== Proteome of liver from non-pregnant adult female Wistar rats (rows 1–240 of 3365) ==

Liver pieces were snap-frozen from young adult female Wistar rats that were not pregnant. They served as the controls in a study of how the maternal liver adapts to late pregnancy. Tissue was denatured and digested, and the peptides were fractionated before label-free LC-MS/MS.

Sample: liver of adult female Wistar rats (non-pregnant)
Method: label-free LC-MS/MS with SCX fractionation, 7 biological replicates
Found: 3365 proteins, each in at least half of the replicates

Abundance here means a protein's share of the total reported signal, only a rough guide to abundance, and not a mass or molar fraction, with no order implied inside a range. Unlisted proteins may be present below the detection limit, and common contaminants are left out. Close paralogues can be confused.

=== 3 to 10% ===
Cps1, Carbamoyl-phosphate synthase [ammonia], mitochondrial

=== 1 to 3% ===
A0A0G2JSW3
Adh1, Alcohol dehydrogenase 1
Alb, Albumin
Aldob, Fructose-bisphosphate aldolase B
Ass1, Argininosuccinate synthase
Bhmt, Betaine--homocysteine S-methyltransferase 1
Fabp1, Fatty acid-binding protein, liver
Hba1, Hemoglobin subunit alpha-1/2

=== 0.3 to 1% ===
A0A0G2QC06
Acaa2, 3-ketoacyl-CoA thiolase, mitochondrial
Acadl, Long-chain specific acyl-CoA dehydrogenase, mitochondrial
Acsl1, Long-chain-fatty-acid--CoA ligase 1
Actg1, Actin, cytoplasmic 2
Ahcy, Adenosylhomocysteinase
Akr1b7, Aldo-keto reductase family 1 member B7
Akr1c9, 3-alpha-hydroxysteroid dehydrogenase
Aldh1l1, Cytosolic 10-formyltetrahydrofolate dehydrogenase
Aldh2, Aldehyde dehydrogenase, mitochondrial
Aldh6a1, Methylmalonate-semialdehyde/malonate-semialdehyde dehydrogenase [acylating], mitochondrial
Aldh7a1, Alpha-aminoadipic semialdehyde dehydrogenase
Aldh8a1, 2-aminomuconic semialdehyde dehydrogenase
Aldh9a1, 4-trimethylaminobutyraldehyde dehydrogenase
Arg1, Arginase-1
Atp5f1a, ATP synthase F(1) complex subunit alpha, mitochondrial
Atp5f1b, ATP synthase F(1) complex catalytic subunit beta, mitochondrial
Baat, Bile acid-CoA:amino acid N-acyltransferase
Calr, Calreticulin
Cat, Catalase
Comt, Catechol O-methyltransferase
Cth, Cystathionine gamma-lyase
Cyp2c7, Cytochrome P450 2C7
Dbi, Acyl-CoA-binding protein
Ddt, D-dopachrome decarboxylase
Eef1a1, Elongation factor 1-alpha 1
Eef2, Elongation factor 2
Eno1, Alpha-enolase
Etfa, Electron transfer flavoprotein subunit alpha, mitochondrial
Fasn, Fatty acid synthase
Fbp1, Fructose-1,6-bisphosphatase 1
Ftl1, Ferritin light chain 1
Gapdh, Glyceraldehyde-3-phosphate dehydrogenase
Glud1, Glutamate dehydrogenase 1, mitochondrial
Got2, Aspartate aminotransferase, mitochondrial
Gpx1, Glutathione peroxidase 1
Gsta3, Glutathione S-transferase alpha-3
Gstm2, Glutathione S-transferase Mu 2
H4c2, Histone H4
Hist1h2bl, Histone H2B type 1
Hmgcs2, Hydroxymethylglutaryl-CoA synthase, mitochondrial
Hpd, 4-hydroxyphenylpyruvate dioxygenase
Hsp90ab1, Heat shock protein HSP 90-beta
Hsp90b1, Endoplasmin
Hspa5, Endoplasmic reticulum chaperone BiP
Hspa8, Heat shock cognate 71 kDa protein
Hspd1, 60 kDa heat shock protein, mitochondrial
Krt18, Keratin, type I cytoskeletal 18
Krt8, Keratin, type II cytoskeletal 8
Ldha, L-lactate dehydrogenase A chain
Mat1a, S-adenosylmethionine synthase isoform type-1
Mdh2, Malate dehydrogenase, mitochondrial
Otc, Ornithine transcarbamylase, mitochondrial
P4hb, Protein disulfide-isomerase
Pc, Pyruvate carboxylase, mitochondrial
Pdia3, Protein disulfide-isomerase A3
Pgk1, Phosphoglycerate kinase 1
Prdx1, Peroxiredoxin-1
Rgn, Regucalcin
Rida, 2-iminobutanoate/2-iminopropanoate deaminase
Sod1, Superoxide dismutase [Cu-Zn]
Sult2a1, Sulfotransferase 2A1
Tst, Thiosulfate sulfurtransferase
Uox, Uricase

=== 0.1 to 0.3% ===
A1m, Alpha-1-macroglobulin
AC114845.1, UDP-glucuronosyltransferase
Acaa1a, 3-ketoacyl-CoA thiolase A, peroxisomal
Acadm, Medium-chain specific acyl-CoA dehydrogenase, mitochondrial
Acads, Short-chain specific acyl-CoA dehydrogenase, mitochondrial
Acadvl, Very long-chain specific acyl-CoA dehydrogenase, mitochondrial
Acly, ATP-citrate synthase
Aco2, Aconitate hydratase, mitochondrial
Acox1, Peroxisomal acyl-coenzyme A oxidase 1
Acsl5, Long-chain-fatty-acid--CoA ligase 5
Acsm1, medium-chain acyl-CoA ligase
Actc1/Acta1, Actin, alpha cardiac muscle 1
Actn4, Alpha-actinin-4
Adh4, S-(hydroxymethyl)glutathione dehydrogenase
Ak2, Adenylate kinase 2, mitochondrial
Aldh1l2, 10-formyltetrahydrofolate dehydrogenase
Aldh3a2, Aldehyde dehydrogenase family 3 member A2
Aldh4a1, Delta-1-pyrroline-5-carboxylate dehydrogenase, mitochondrial
Anxa6, Annexin A6
Asl, Argininosuccinate lyase
Atp5pd, ATP synthase peripheral stalk subunit d, mitochondrial
Atp5po, ATP synthase peripheral stalk subunit OSCP, mitochondrial
Bdh1, D-beta-hydroxybutyrate dehydrogenase, mitochondrial
C3, Complement C3
Calm3/Calm2/Calm1/…, Calmodulin-3
Ces1d, Carboxylesterase 1D
Ces1f, Liver carboxylesterase 1F
Ces2a, Pyrethroid hydrolase Ces2a
Chdh, Choline dehydrogenase, mitochondrial
Cltc, Clathrin heavy chain 1
Cyb5a, Cytochrome b5
Cyp2a1, Cytochrome P450 2A1
Cyp2c12, Cytochrome P450 2C12, female-specific
Cyp2c23, Cytochrome P450 2C23
Cyp2c6, Cytochrome P450 2C6
Cyp2d26, Cytochrome P450 2D26
Decr1, 2,4-dienoyl-CoA reductase [(3E)-enoyl-CoA-producing], mitochondrial
Dld, Dihydrolipoyl dehydrogenase, mitochondrial
Dmgdh, Dimethylglycine dehydrogenase, mitochondrial
Echs1, Enoyl-CoA hydratase, mitochondrial
Ehhadh, Peroxisomal bifunctional enzyme
Ephx1, Epoxide hydrolase 1
Etfb, Electron transfer flavoprotein subunit beta
Etfdh, Electron transfer flavoprotein-ubiquinone oxidoreductase, mitochondrial
Fah, Fumarylacetoacetase
Fdps, Farnesyl pyrophosphate synthase
Fh, Fumarate hydratase, mitochondrial
Ftcd, Formimidoyltransferase-cyclodeaminase
Fth1, Ferritin heavy chain
Gdi2, Rab GDP dissociation inhibitor beta
Glyatl1, Glycine N-acyltransferase-like protein
Gnmt, Glycine N-methyltransferase
Gpd1, Glycerol-3-phosphate dehydrogenase [NAD(+)], cytoplasmic
Gsta2, Glutathione S-transferase alpha-2
Gstk1, Glutathione S-transferase kappa 1
Gstm1, Glutathione S-transferase Mu 1
Gstz1, Maleylacetoacetate isomerase
H1f2, H1.2 linker histone, cluster member
H2aj/H2ac25, Histone H2A.J
Hadh, Hydroxyacyl-coenzyme A dehydrogenase, mitochondrial
Hadha, Trifunctional enzyme subunit alpha, mitochondrial
Hadhb, Trifunctional enzyme subunit beta, mitochondrial
Hal, Histidine ammonia-lyase
Hgd, Homogentisate 1,2-dioxygenase
Hnrnpl, Heterogeneous nuclear ribonucleoprotein L
Hsd17b10, 3-hydroxyacyl-CoA dehydrogenase type-2
Hsd17b4, Peroxisomal multifunctional enzyme type 2
Hsp90aa1, Heat shock protein HSP 90-alpha
Hspa9, Stress-70 protein, mitochondrial
Hspe1, 10 kDa heat shock protein, mitochondrial
Idh1, Isocitrate dehydrogenase [NADP] cytoplasmic
Iqgap2, IQ motif containing GTPase activating protein 2
Kyat3, Kynurenine--oxoglutarate transaminase 3
Lap3, Cytosol aminopeptidase
Mdh1, Malate dehydrogenase, cytoplasmic
Mgst1, Microsomal glutathione S-transferase 1
Mif, Macrophage migration inhibitory factor
Mthfd1, C-1-tetrahydrofolate synthase, cytoplasmic
Mttp, Microsomal triglyceride transfer protein large subunit
Mug1, Murinoglobulin-1
Myh9, Myosin-9
Nit2, Omega-amidase NIT2
Nme2, Nucleoside diphosphate kinase B
Nnt, NAD(P) transhydrogenase, mitochondrial
P11517, Hemoglobin subunit beta-2
Pah, Phenylalanine-4-hydroxylase
Pdia4, Protein disulfide-isomerase A4
Pebp1, Phosphatidylethanolamine-binding protein 1
Pecr, Peroxisomal trans-2-enoyl-CoA reductase
Pgd, 6-phosphogluconate dehydrogenase, decarboxylating
Pgm1, Phosphoglucomutase-1
Ppa1, inorganic diphosphatase
Ppia, Peptidyl-prolyl cis-trans isomerase A
Prdx4, Peroxiredoxin-4
Prdx5, Peroxiredoxin-5, mitochondrial
Prdx6, Peroxiredoxin-6
Pygl, Glycogen phosphorylase, liver form
Qdpr, Dihydropteridine reductase
Rdh7, Retinol dehydrogenase 7
Rps27a/Uba52/Ubb/…, Ubiquitin-ribosomal protein eS31 fusion protein
Scp2, Sterol carrier protein 2
Sdha, Succinate dehydrogenase [ubiquinone] flavoprotein subunit, mitochondrial
Selenbp1, Methanethiol oxidase
Slc25a13, Electrogenic aspartate/glutamate antiporter SLC25A13, mitochondrial
Slc25a5, ADP/ATP translocase 2
Sord, Sorbitol dehydrogenase
Suclg2, Succinyl-CoA ligase subunit beta
Sult1a1, Sulfotransferase 1A1
Sult1b1, Sulfotransferase 1B1
Tkfc, Triokinase/FMN cyclase
Tkt, Transketolase
Tpi1, Triosephosphate isomerase
Tuba1c, Tubulin alpha-1C chain
Tubb4b, Tubulin beta-4B chain
Txn, Thioredoxin
Ugt2b, UDP-glucuronosyltransferase 2B2
Vcp, Transitional endoplasmic reticulum ATPase
Vdac1, Non-selective voltage-gated ion channel VDAC1

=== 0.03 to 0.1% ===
Acat1, Acetyl-CoA acetyltransferase, mitochondrial
Aco1, Aconitate hydratase
Acss3, Acyl-CoA synthetase short-chain family member 3, mitochondrial
Adk, Adenosine kinase
Akr1a1, Aldo-keto reductase family 1 member A1
Akr1d1, Aldo-keto reductase family 1, member D1
Aldh1a1, Aldehyde dehydrogenase 1A1
Aldh1b1, Aldehyde dehydrogenase X, mitochondrial
Aox1, aldehyde oxidase
Aox3, Aldehyde oxidase 3
Atp5f1c, ATP synthase F(1) complex subunit gamma, mitochondrial
Cox4i1, Cytochrome c oxidase subunit 4 isoform 1, mitochondrial
Dhtkd1, 2-oxoadipate dehydrogenase complex component E1
Eci1, Enoyl-CoA delta isomerase 1, mitochondrial
Eci2, Enoyl-CoA delta isomerase 2
Eif5a, Eukaryotic translation initiation factor 5A-1
Esd, S-formylglutathione hydrolase
Fmo3, Flavin-containing monooxygenase 3
Glul, Glutamine synthetase
Glyat, Glycine N-acyltransferase
Grhpr, Glyoxylate reductase/hydroxypyruvate reductase
Hdlbp, Vigilin
Oat, Ornithine aminotransferase, mitochondrial
Pdia6, Protein disulfide-isomerase A6
Pfn1, Profilin-1
Pgam1, Phosphoglycerate mutase 1
Pgrmc1, Membrane-associated progesterone receptor component 1
Phb1, Prohibitin 1
Pklr, Pyruvate kinase PKLR
Q6LED0, Histone H3.1
Rpl3, Large ribosomal subunit protein uL3
Rpl4, Large ribosomal subunit protein uL4
Rplp0, Large ribosomal subunit protein uL10
Rplp2, Large ribosomal subunit protein P2
Rpn1, Dolichyl-diphosphooligosaccharide--protein glycosyltransferase subunit 1
Rps3, Small ribosomal subunit protein uS3
Rpsa, Small ribosomal subunit protein uS2
Rrbp1, Ribosome-binding protein 1
Sardh, Sarcosine dehydrogenase, mitochondrial
Shmt1, Serine hydroxymethyltransferase
Slc25a10, Mitochondrial dicarboxylate carrier
Slc27a5, Long-chain fatty acid transport protein 5
Snd1, Staphylococcal nuclease domain-containing protein 1
Sptan1, Spectrin alpha chain, non-erythrocytic 1
Sult2a6, Sulfotransferase 2A6
Ugdh, UDP-glucose 6-dehydrogenase
Upb1, Beta-ureidopropionase
Uqcrc2, Cytochrome b-c1 complex subunit 2, mitochondrial
Ywhae, 14-3-3 protein epsilon

The most abundant proteins are classic hepatocyte enzymes, led by carbamoyl-phosphate synthase 1. Other urea cycle enzymes (argininosuccinate synthase, arginase-1) rank high, along with alcohol and aldehyde dehydrogenases, betaine-homocysteine methyltransferase and liver fatty acid-binding protein. Hemoglobin alpha ranks near the top because whole liver retains blood.